# NOP14 co-immunoprecipitation from crosslinked human Jurkat cells versus isotype IgG after vioprolide A treatment

Vioprolide A is a cytotoxic myxobacterial peptolide that the study proposes binds NOP14, a nucleolar factor needed for 18S rRNA maturation and 40S ribosomal subunit assembly. Jurkat cells, a human T-cell acute lymphoblastic leukemia line, were treated with 10 nM vioprolide A for 24 h and then crosslinked inside the cells with DSSO. NOP14 was immunoprecipitated with a specific antibody and compared with pull-downs using an isotype-matched control antibody.

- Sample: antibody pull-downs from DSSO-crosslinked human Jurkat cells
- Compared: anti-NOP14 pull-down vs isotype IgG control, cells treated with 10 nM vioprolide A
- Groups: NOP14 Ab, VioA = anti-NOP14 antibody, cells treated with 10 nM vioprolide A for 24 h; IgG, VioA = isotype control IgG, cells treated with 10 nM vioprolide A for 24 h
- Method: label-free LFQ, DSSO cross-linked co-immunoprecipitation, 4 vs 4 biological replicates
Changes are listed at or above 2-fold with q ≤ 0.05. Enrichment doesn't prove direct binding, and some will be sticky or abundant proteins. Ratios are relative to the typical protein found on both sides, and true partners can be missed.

Of 236 proteins tested, 19 were enriched.

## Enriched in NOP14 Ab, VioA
- HNRNPA2B1, Heterogeneous nuclear ribonucleoproteins A2/B1  6.5-fold, 4/4 agree
- HSD17B10, 3-hydroxyacyl-CoA dehydrogenase type-2  6.2-fold, 4/4 agree

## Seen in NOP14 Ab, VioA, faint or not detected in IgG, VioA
- TFG, Protein TFG  4/4 replicates
- SNAP29, Synaptosomal-associated protein 29  4/4 replicates
- NANS, N-acetylneuraminate-9-phosphate synthase  4/4 replicates
- NOP14, Nucleolar protein 14  4/4 replicates
- NOC4L, Nucleolar complex protein 4 homolog  4/4 replicates
- DECR1, 2,4-dienoyl-CoA reductase [(3E)-enoyl-CoA-producing], mitochondrial  4/4 replicates
- MTCL1, Microtubule cross-linking factor 1  4/4 replicates
- TPR, Nucleoprotein TPR  4/4 replicates
- DTWD2, tRNA-uridine aminocarboxypropyltransferase 2  4/4 replicates
- CIZ1, Cip1-interacting zinc finger protein  4/4 replicates
- SEPT7, Septin-7  4/4 replicates
- GFPT1, Glutamine--fructose-6-phosphate aminotransferase [isomerizing] 1  4/4 replicates
- NAPA, Alpha-soluble NSF attachment protein  4/4 replicates
- SEPTIN2, Septin-2  4/4 replicates
- SEC22B, Vesicle-trafficking protein SEC22b  4/4 replicates
- PPA1, Inorganic pyrophosphatase  4/4 replicates
- SMG1, Serine/threonine-protein kinase SMG1  4/4 replicates

Under treatment, NOP14 and its partner NOC4L are still recovered only with the specific antibody. The study reports that the ribosome-biogenesis partner EMG1 loses its association with NOP14 after treatment. Many of the other enriched proteins, such as TPR, the septins and mitochondrial enzymes, probably reflect crosslinking of neighbouring or nonspecific proteins rather than direct NOP14 binding.